Mus musculus Thra (Thyroid hormone receptor alpha) [P63058]

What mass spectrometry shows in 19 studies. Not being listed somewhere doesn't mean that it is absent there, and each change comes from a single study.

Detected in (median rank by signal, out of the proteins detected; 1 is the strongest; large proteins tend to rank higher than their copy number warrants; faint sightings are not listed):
- cortical neurons (Mus musculus with West Nile virus) [rank 2500 of 4800 (1 study)]
- cortical neurons [rank 3200 of 6900 (3 studies, 2900 to 5800)]
- forebrain excitatory neurons [rank 2700 of 4700 (1 study)]
- hippocampal neurons [rank 4200 of 8000 (1 study)]
- hypothalamus [rank 3800 of 6300 (1 study)]
- hippocampus [rank 4500 of 7000 (6 studies, 2600 to 4600)]
- striatum [rank 5200 of 8800 (1 study)]
- brain [rank 5700 of 8700 (2 studies, 5200 to 6200)]
- primary neurons [rank 5900 of 9200 (1 study)]
- cerebral cortex [rank 5800 of 8600 (1 study)]

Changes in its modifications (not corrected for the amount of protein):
- S12 phosphorylation (P63058): chronic insulin vs untreated, both insulin-stimulated — mouse 3T3-L1 adipocytes differentiated in culture — 2× lower (n=4)
- S12 phosphorylation (P63058): pilocarpine-induced status epilepticus vs mock treatment, both 24 h after, diazepam given to both — hippocampus of adult male C57BL/6N mice — 1.5× lower (n=4)
- S18 phosphorylation (P63058): pilocarpine-induced status epilepticus vs mock treatment, both 24 h after, diazepam given to both — hippocampus of adult male C57BL/6N mice — 1.5× lower (n=4)
- S21 phosphorylation (P63058): pilocarpine-induced status epilepticus vs mock treatment, both 24 h after, diazepam given to both — hippocampus of adult male C57BL/6N mice — 1.4× lower (n=4)